# Tetraspanin-15 (Tspan15), Mus musculus

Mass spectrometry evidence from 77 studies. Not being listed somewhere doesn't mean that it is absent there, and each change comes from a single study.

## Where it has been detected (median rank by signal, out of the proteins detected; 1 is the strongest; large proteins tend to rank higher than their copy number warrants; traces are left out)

- kidney glomerulus  rank 1500 of 8800 (1 study)
- pancreatic cancer cells  rank 1700 of 7100 (1 study)
- dorsal root ganglion  rank 2200 of 7900 (3 studies, 1600 to 3000)
- sciatic nerve  rank 2100 of 6400 (5 studies, 1700 to 2300)
- gonadal white adipocytes  rank 2400 of 7600 (1 study)
- intestinal epithelial cells  rank 2400 of 7300 (1 study)
- gastric epithelial cells  rank 1900 of 4400 (1 study)
- back skin dermis  rank 1300 of 1900 (1 study)
- liver-recruited macrophages  rank 2300 of 4600 (1 study)
- colon epithelial cells  rank 2500 of 5800 (4 studies, 1600 to 5200)
- splenic red pulp macrophages  rank 2700 of 6400 (1 study)
- colon epithelium (Mus musculus with Citrobacter rodentium)  rank 2800 of 6300 (1 study)
- ileum  rank 2700 of 6100 (1 study)
- intestine  rank 3100 of 7600 (3 studies, 1700 to 3800)
- small intestine  rank 2800 of 6000 (2 studies, 2100 to 3500)
- podocytes  rank 2100 of 3500 (1 study)
- adipose tissue  rank 3100 of 6500 (1 study)
- retina  rank 2900 of 5800 (1 study)
- lung  rank 3200 of 6800 (10 studies, middle half 1900 to 4100)
- oocytes  rank 2400 of 3700 (1 study)
- stomach  rank 3400 of 7700 (3 studies, 2600 to 3900)
- jejunum  rank 3500 of 7600 (2 studies, 2700 to 4200)
- sperm  rank 2600 of 4200 (1 study)
- colon  rank 3400 of 7500 (5 studies, 2100 to 4200)
- liver endothelial cells  rank 2600 of 4100 (1 study)
- distal colon  rank 3100 of 6000 (1 study)
- large intestine  rank 3500 of 7300 (1 study)
- proximal colon  rank 3200 of 5900 (1 study)
- liver sinusoidal endothelial cells  rank 3400 of 6500 (1 study)
- small intestine epithelium  rank 3000 of 4900 (1 study)
- subcutaneous adipose tissue  rank 4200 of 8700 (1 study)
- cortex  rank 3700 of 6700 (1 study)
- corpus callosum  rank 3100 of 4500 (1 study)
- intestinal organoids  rank 3100 of 4600 (1 study)
- mammary xenograft tumor (Homo sapiens with Mus musculus)  rank 4200 of 8300 (1 study)
- visceral adipose tissue  rank 4400 of 8700 (1 study)
- colon (Mus musculus with Citrobacter rodentium)  rank 3300 of 4700 (1 study)
- hepatoma cells  rank 4500 of 8600 (1 study)
- glomeruli  rank 5000 of 9700 (1 study)
- brown adipose tissue  rank 4200 of 7000 (2 studies, 3900 to 4500)
- kidney  rank 4100 of 6500 (4 studies, 3200 to 5500)
- pancreatic islets  rank 4800 of 8500 (2 studies, 4200 to 5300)
- spinal cord stem cell cultures  rank 4600 of 7700 (1 study)
- spleen  rank 4600 of 7400 (2 studies, 3500 to 5700)
- brain  rank 4600 of 6900 (7 studies, 2200 to 6800)
- liver  rank 4700 of 7000 (3 studies, 1100 to 5500)
- B16-F10 cells  rank 5000 of 7400 (1 study)
- thalamus  rank 5500 of 8800 (1 study)
- pancreas  rank 5500 of 7900 (1 study)

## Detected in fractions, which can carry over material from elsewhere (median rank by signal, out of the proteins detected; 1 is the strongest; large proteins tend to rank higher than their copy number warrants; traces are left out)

- lung, extracellular vesicles  rank 610 of 2600 (1 study)
- brain and spinal cord, myelin  rank 1200 of 4400 (1 study)

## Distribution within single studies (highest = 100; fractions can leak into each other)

- lung 100, small intestine 65, stomach 60, spleen 40, down to gonadal adipose tissue 24
- sciatic nerve 100, dorsal root ganglion 67, dorsal spinal cord 34
- fractions of 4T1 cells: small extracellular vesicles 100, motile vesicles 40, blebbisomes 35, large extracellular vesicles 25, down to 2800 g pellet 13

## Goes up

- obese vs lean mice, ultracentrifugation-isolated AdEVs, in adipocyte-derived extracellular vesicles from epididymal white adipose tissue of male C57BL/6J mice, isolated by ultracentrifugation: 2.4x (n=4)
- Compound 27 Elovl1 inhibitor (5 days) vs vehicle, in cytoplasmic fraction of bone marrow cells from INR leukemic mice co-cultured with bone marrow endothelial cells: 1.6x (n=3)
- 4 weeks vs 1 week of age, in brain of C57BL/6J mice: 2.9x (n=9)
- day 3 vs day 0 of reprogramming, wild-type, in mouse embryonic fibroblasts and early iPSC colonies during reprogramming with Yamanaka factors: quantified only in WT day 3 (n=3)
- differentiated enterocyte-like state (Wnt inhibition with IWP-2) vs crypt-like state (Wnt stimulation with CHIR99021), in mini-gut organoids grown from mouse Lgr5+ intestinal stem cells in Matrigel: 3.4x (n=3)
- differentiated (Wnt inhibition, IWP-2) vs crypt-like (Wnt stimulation, CHIR99021), in mini-gut organoids grown in Matrigel from mouse Lgr5+ intestinal stem cells: 3.4x (n=3)

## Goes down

- medium from Atg7 knockout adipocytes vs medium from wild type adipocytes, both on high-fat diet, in medium conditioned for 24 h by gonadal white adipose tissue adipocytes from high-fat-diet-fed mice: 3.8x (n=4)
- anti-THSD7A IgG vs control IgG, in wild-type mice, in isolated glomeruli of mice: 1.5x (n=7)

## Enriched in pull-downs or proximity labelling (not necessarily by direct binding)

- PSD95 intrabody-TurboID vs control TurboID, wild-type mice, 6 months, in biotinylated proteins captured from hippocampal CA1 pyramidal neurons of mice: 2.6x (n=4)
- ZDHHC20 Y181G vs wild-type ZDHHC20, both with C18-Bz palmitate probe, in probe-labelled protein pull-downs from mouse PDA530 Met pancreatic cancer cells overexpressing ZDHHC20: quantified only in Y181G ZDHHC20 (n=4)

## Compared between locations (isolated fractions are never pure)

- MoVes vs small EVs, in extracellular vesicles from mouse 4T1 breast cancer cells: 2x lower (n=3)
- dorsal spinal cord vs dorsal root ganglia, in Mus musculus: 1.9x lower (n=6)
- lung vs kidney, in Mus musculus: quantified only in lung (n=3)
- mesangial cells vs endothelial cells, in Mus musculus: 2x higher (n=5)
- podocytes vs endothelial cells, in Mus musculus: 3.2x higher (n=5)